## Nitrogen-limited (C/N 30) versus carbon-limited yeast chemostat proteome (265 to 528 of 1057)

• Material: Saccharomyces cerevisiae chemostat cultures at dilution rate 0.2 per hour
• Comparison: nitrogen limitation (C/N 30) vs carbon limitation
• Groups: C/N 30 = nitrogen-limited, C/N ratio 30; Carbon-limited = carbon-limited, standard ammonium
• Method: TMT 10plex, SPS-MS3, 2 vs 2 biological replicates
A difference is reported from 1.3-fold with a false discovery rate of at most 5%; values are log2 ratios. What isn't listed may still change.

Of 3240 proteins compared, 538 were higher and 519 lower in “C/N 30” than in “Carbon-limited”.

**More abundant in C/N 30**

| symbol | accession | log2 fold change | consistent replicates |
| --- | --- | --- | --- |
| VHR1 | P40522 | +1.0 | 2/2 |
| MTD1 | Q02046 | +1.0 | 2/2 |
| YLR001C | Q07895 | +1.0 | 2/2 |
| RIM15 | P43565 | +1.0 | 2/2 |
| PHM7 | Q12252 | +1.0 | 2/2 |
| VHC1 | P38329 | +1.0 | 2/2 |
| RPS9B | P05755 | +1.0 | 2/2 |
| VID30 | P53076 | +1.0 | 2/2 |
| CDC11 | P32458 | +1.0 | 2/2 |
| PDI1 | P17967 | +1.0 | 2/2 |
| WTM1 | Q12363 | +1.0 | 2/2 |
| APE1 | P14904 | +1.0 | 2/2 |
| CCL1 | P37366 | +1.0 | 2/2 |
| RSC6 | P25632 | +1.0 | 2/2 |
| STV1 | P37296 | +1.0 | 2/2 |
| OST1 | P41543 | +1.0 | 2/2 |
| BNA5 | Q05979 | +1.0 | 2/2 |
| VMA2 | P16140 | +1.0 | 2/2 |
| SHR3 | Q02774 | +1.0 | 2/2 |
| MEC3 | Q02574 | +1.0 | 2/2 |
| SKP2 | P42843 | +1.0 | 2/2 |
| GLT1 | Q12680 | +1.0 | 2/2 |
| YGL082W | P53155 | +1.0 | 2/2 |
| OSH6 | Q02201 | +1.0 | 2/2 |
| RPL34B | P40525 | +1.0 | 2/2 |
| HHO1 | P53551 | +1.0 | 2/2 |
| RMD5 | Q12508 | +1.0 | 2/2 |
| ARC1 | P46672 | +1.0 | 2/2 |
| HTB1 | P02293 | +1.0 | 2/2 |
| RPE1 | P46969 | +1.0 | 2/2 |
| VMA16 | P23968 | +1.0 | 2/2 |
| RPS12 | P48589 | +1.0 | 2/2 |
| RNR4 | P49723 | +1.0 | 2/2 |
| YMR253C | Q04835 | +1.0 | 2/2 |
| YPR089W | O13585 | +1.0 | 2/2 |
| PEP12 | P32854 | +1.0 | 2/2 |
| COQ4 | O13525 | +1.0 | 2/2 |
| TDH3 | P00359 | +1.0 | 2/2 |
| YRB2 | P40517 | +1.0 | 2/2 |
| QCR8 | P08525 | +1.0 | 2/2 |
| ARO7 | P32178 | +0.9 | 2/2 |
| CHO1 | P08456 | +0.9 | 2/2 |
| RPL1B | P0CX44 | +0.9 | 2/2 |
| IFA38 | P38286 | +0.9 | 2/2 |
| GLC3 | P32775 | +0.9 | 2/2 |
| PBP2 | P38151 | +0.9 | 2/2 |
| GAS3 | Q03655 | +0.9 | 2/2 |
| PKC1 | P24583 | +0.9 | 2/2 |
| HHT1 | P61830 | +0.9 | 2/2 |
| RPC40 | P07703 | +0.9 | 2/2 |
| COQ5 | P49017 | +0.9 | 2/2 |
| PMT2 | P31382 | +0.9 | 2/2 |
| ARG4 | P04076 | +0.9 | 2/2 |
| KTR4 | P38131 | +0.9 | 2/2 |
| TEA1 | P47988 | +0.9 | 2/2 |
| SYG1 | P40528 | +0.9 | 2/2 |
| ZRC1 | P20107 | +0.9 | 2/2 |
| RHO2 | P06781 | +0.9 | 2/2 |
| RPN11 | P43588 | +0.9 | 2/2 |
| RDL2 | Q08742 | +0.9 | 2/2 |
| VTC2 | P43585 | +0.9 | 2/2 |
| PBI2 | P0CT04 | +0.9 | 2/2 |
| BUD6 | P41697 | +0.9 | 2/2 |
| IST1 | P53843 | +0.9 | 2/2 |
| THI80 | P35202 | +0.9 | 2/2 |
| PDB1 | P32473 | +0.9 | 2/2 |
| PAN1 | P32521 | +0.9 | 2/2 |
| MRP8 | P35719 | +0.9 | 2/2 |
| NIT3 | P49954 | +0.9 | 2/2 |
| GAD1 | Q04792 | +0.9 | 2/2 |
| CKS1 | P20486 | +0.9 | 2/2 |
| VTC3 | Q02725 | +0.9 | 2/2 |
| RPN10 | P38886 | +0.9 | 2/2 |
| FAR1 | P21268 | +0.9 | 2/2 |
| PRE8 | P23639 | +0.9 | 2/2 |
| URA4 | P20051 | +0.9 | 2/2 |
| YPT7 | P32939 | +0.9 | 2/2 |
| FAA1 | P30624 | +0.9 | 2/2 |
| SEH1 | P53011 | +0.9 | 2/2 |
| APE3 | P37302 | +0.9 | 2/2 |
| PRE5 | P40302 | +0.9 | 2/2 |
| PNP1 | Q05788 | +0.9 | 2/2 |
| YHR127W | P38833 | +0.9 | 2/2 |
| VTC4 | P47075 | +0.9 | 2/2 |
| INO2 | P26798 | +0.9 | 2/2 |
| ATG7 | P38862 | +0.9 | 2/2 |
| SMI1 | P32566 | +0.9 | 2/2 |
| LRS4 | Q04087 | +0.9 | 2/2 |
| GTS1 | P40956 | +0.9 | 2/2 |
| NTF2 | P33331 | +0.8 | 2/2 |
| VMA3 | P25515 | +0.8 | 2/2 |
| RSR1 | P13856 | +0.8 | 2/2 |
| SAM3 | Q08986 | +0.8 | 2/2 |
| SCH9 | P11792 | +0.8 | 2/2 |
| BNA3 | P47039 | +0.8 | 2/2 |
| YNL040W | P53960 | +0.8 | 2/2 |
| CCS1 | P40202 | +0.8 | 2/2 |
| SRP102 | P36057 | +0.8 | 2/2 |
| TAF10 | Q12030 | +0.8 | 2/2 |
| SSS1 | P35179 | +0.8 | 2/2 |
| EHT1 | P38295 | +0.8 | 2/2 |
| HAM1 | P47119 | +0.8 | 2/2 |
| ATP3 | P38077 | +0.8 | 2/2 |
| GTO1 | P48239 | +0.8 | 2/2 |
| TAF9 | Q05027 | +0.8 | 2/2 |
| GSP2 | P32836 | +0.8 | 2/2 |
| WBP1 | P33767 | +0.8 | 2/2 |
| PHO85 | P17157 | +0.8 | 2/2 |
| ESF1 | Q06344 | +0.8 | 2/2 |
| VPS51 | P36116 | +0.8 | 2/2 |
| ELF1 | P36053 | +0.8 | 2/2 |
| QNS1 | P38795 | +0.8 | 2/2 |
| ENV7 | Q12003 | +0.8 | 2/2 |
| ARC19 | P33204 | +0.8 | 2/2 |
| LSB5 | P25369 | +0.8 | 2/2 |
| COX13 | P32799 | +0.8 | 2/2 |
| VPS64 | Q03944 | +0.8 | 2/2 |
| ENA1 | P13587 | +0.8 | 2/2 |
| IDP1 | P21954 | +0.8 | 2/2 |
| MCM5 | P29496 | +0.8 | 2/2 |
| UTR4 | P32626 | +0.8 | 2/2 |
| ALD2 | P47771 | +0.8 | 2/2 |
| HSV2 | P50079 | +0.8 | 2/2 |
| GTT3 | P39996 | +0.8 | 2/2 |
| TGL1 | P34163 | +0.8 | 2/2 |
| ARO80 | Q04052 | +0.8 | 2/2 |
| GCV1 | P48015 | +0.8 | 2/2 |
| SMF3 | Q12078 | +0.8 | 2/2 |
| TOA2 | P32774 | +0.8 | 2/2 |
| VMA4 | P22203 | +0.8 | 2/2 |
| KKQ8 | P36004 | +0.8 | 2/2 |
| SUR2 | P38992 | +0.8 | 2/2 |

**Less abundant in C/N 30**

| symbol | accession | log2 fold change | consistent replicates |
| --- | --- | --- | --- |
| MRPS16 | Q02608 | -0.8 | 2/2 |
| DLD1 | P32891 | -0.8 | 2/2 |
| RTN2 | Q12443 | -0.8 | 2/2 |
| MCA1 | Q08601 | -0.8 | 2/2 |
| DOG2 | P38773 | -0.8 | 2/2 |
| YAE1 | P47118 | -0.8 | 2/2 |
| ERG2 | P32352 | -0.8 | 2/2 |
| RPS29A | P41057 | -0.8 | 2/2 |
| LAG2 | Q92325 | -0.8 | 2/2 |
| MRP10 | O75012 | -0.8 | 2/2 |
| ADO1 | P47143 | -0.8 | 2/2 |
| FUM1 | P08417 | -0.8 | 2/2 |
| COX11 | P19516 | -0.8 | 2/2 |
| MPP10 | P47083 | -0.8 | 2/2 |
| PWP1 | P21304 | -0.8 | 2/2 |
| PSY4 | P38193 | -0.8 | 2/2 |
| RSM7 | P47150 | -0.8 | 2/2 |
| SHY1 | P53266 | -0.8 | 2/2 |
| TRM13 | Q12383 | -0.8 | 2/2 |
| AGP2 | P38090 | -0.8 | 2/2 |
| ENP1 | P38333 | -0.8 | 2/2 |
| GLO1 | P50107 | -0.8 | 2/2 |
| NAM9 | P27929 | -0.8 | 2/2 |
| MRP2 | P10663 | -0.8 | 2/2 |
| ERV1 | P27882 | -0.8 | 2/2 |
| SUV3 | P32580 | -0.8 | 2/2 |
| TKL1 | P23254 | -0.8 | 2/2 |
| YMR315W | Q04869 | -0.8 | 2/2 |
| EGD2 | P38879 | -0.8 | 2/2 |
| ERG3 | P32353 | -0.8 | 2/2 |
| RLP24 | Q07915 | -0.8 | 2/2 |
| RPL37B | P51402 | -0.8 | 2/2 |
| YPT32 | P51996 | -0.8 | 2/2 |
| HMG1 | P12683 | -0.8 | 2/2 |
| RPA135 | P22138 | -0.8 | 2/2 |
| HIS3 | P06633 | -0.7 | 2/2 |
| CIR2 | Q08822 | -0.7 | 2/2 |
| SEN34 | P39707 | -0.7 | 2/2 |
| THI20 | Q08224 | -0.7 | 2/2 |
| SRM1 | P21827 | -0.7 | 2/2 |
| PUF6 | Q04373 | -0.7 | 2/2 |
| LPD1 | P09624 | -0.7 | 2/2 |
| UTP13 | Q05946 | -0.7 | 2/2 |
| PRB1 | P09232 | -0.7 | 2/2 |
| RPL15B | P54780 | -0.7 | 2/2 |
| PUF3 | Q07807 | -0.7 | 2/2 |
| NAF1 | P53919 | -0.7 | 2/2 |
| LIP5 | P32875 | -0.7 | 2/2 |
| MIC10 | Q96VH5 | -0.7 | 2/2 |
| LYS1 | P38998 | -0.7 | 2/2 |
| ARG3 | P05150 | -0.7 | 2/2 |
| MSC6 | Q08818 | -0.7 | 2/2 |
| ENP2 | P48234 | -0.7 | 2/2 |
| INA22 | P40576 | -0.7 | 2/2 |
| CYB5 | P40312 | -0.7 | 2/2 |
| LST4 | P34239 | -0.7 | 2/2 |
| MRPL22 | P53881 | -0.7 | 2/2 |
| MRPL23 | Q12487 | -0.7 | 2/2 |
| GLK1 | P17709 | -0.7 | 2/2 |
| MAL32 | P38158 | -0.7 | 2/2 |
| SEC13 | Q04491 | -0.7 | 2/2 |
| ASN2 | P49090 | -0.7 | 2/2 |
| SRP72 | P38688 | -0.7 | 2/2 |
| RIO1 | Q12196 | -0.7 | 2/2 |
| NAR1 | P23503 | -0.7 | 2/2 |
| EAP1 | P36041 | -0.7 | 2/2 |
| RRP8 | P38961 | -0.7 | 2/2 |
| GRX2 | P17695 | -0.7 | 2/2 |
| PSK2 | Q08217 | -0.7 | 2/2 |
| TFS1 | P14306 | -0.7 | 2/2 |
| MMT1 | Q03218 | -0.7 | 2/2 |
| URA7 | P28274 | -0.7 | 2/2 |
| PAN6 | P40459 | -0.7 | 2/2 |
| STI1 | P15705 | -0.7 | 2/2 |
| ABD1 | P32783 | -0.7 | 2/2 |
| BUR6 | P40096 | -0.7 | 2/2 |
| SDH3 | P33421 | -0.7 | 2/2 |
| RPL28 | P02406 | -0.7 | 2/2 |
| TIM17 | P39515 | -0.7 | 2/2 |
| PDX1 | P16451 | -0.7 | 2/2 |
| RPL2A | P0CX45 | -0.7 | 2/2 |
| DPH2 | P32461 | -0.7 | 2/2 |
| IMD2 | P38697 | -0.7 | 2/2 |
| RPL18A | P0CX49 | -0.7 | 2/2 |
| VPH2 | P32341 | -0.7 | 2/2 |
| IMA4 | P0CW41 | -0.7 | 2/2 |
| GPD2 | P41911 | -0.7 | 2/2 |
| RRP1 | P35178 | -0.7 | 2/2 |
| YDR131C | Q03899 | -0.7 | 2/2 |
| URE2 | P23202 | -0.7 | 2/2 |
| RPS27A | P35997 | -0.7 | 2/2 |
| RPS17A | P02407 | -0.7 | 2/2 |
| TRP3 | P00937 | -0.7 | 2/2 |
| IMG1 | P25626 | -0.7 | 2/2 |
| URB2 | P47108 | -0.7 | 2/2 |
| GPT2 | P36148 | -0.7 | 2/2 |
| MRPL32 | P25348 | -0.7 | 2/2 |
| CYC1 | P00044 | -0.7 | 2/2 |
| RML2 | P32611 | -0.7 | 2/2 |
| FMP30 | Q02883 | -0.7 | 2/2 |
| HXT7 | P39004 | -0.7 | 2/2 |
| RPO41 | P13433 | -0.7 | 2/2 |
| PEX2 | P32800 | -0.7 | 2/2 |
| SAM1 | P10659 | -0.7 | 2/2 |
| LEU2 | P04173 | -0.7 | 2/2 |
| ARG2 | P40360 | -0.6 | 2/2 |
| YGR250C | P53316 | -0.6 | 2/2 |
| SPB1 | P25582 | -0.6 | 2/2 |
| ILV5 | P06168 | -0.6 | 2/2 |
| HXK1 | P04806 | -0.6 | 2/2 |
| YCH1 | P42937 | -0.6 | 2/2 |
| TBS1 | P38114 | -0.6 | 2/2 |
| PTC4 | P38089 | -0.6 | 2/2 |
| RPC82 | P32349 | -0.6 | 2/2 |
| DNF2 | Q12675 | -0.6 | 2/2 |
| BRN1 | P38170 | -0.6 | 2/2 |
| TIM21 | P53220 | -0.6 | 2/2 |
| MSH1 | P25846 | -0.6 | 2/2 |
| ERG28 | P40030 | -0.6 | 2/2 |
| ENO1 | P00924 | -0.6 | 2/2 |
| RPL4A | P10664 | -0.6 | 2/2 |
| GDE1 | Q02979 | -0.6 | 2/2 |
| MSR1 | P38714 | -0.6 | 2/2 |
| RPS2 | P25443 | -0.6 | 2/2 |
| KRR1 | P25586 | -0.6 | 2/2 |
| PHO87 | P25360 | -0.6 | 2/2 |
| SGT2 | Q12118 | -0.6 | 2/2 |
| PNT1 | P38969 | -0.6 | 2/2 |
| UBP12 | P39538 | -0.6 | 2/2 |
| EMI2 | Q04409 | -0.6 | 2/2 |
| MRPL28 | P36527 | -0.6 | 2/2 |
| TIM54 | P47045 | -0.6 | 2/2 |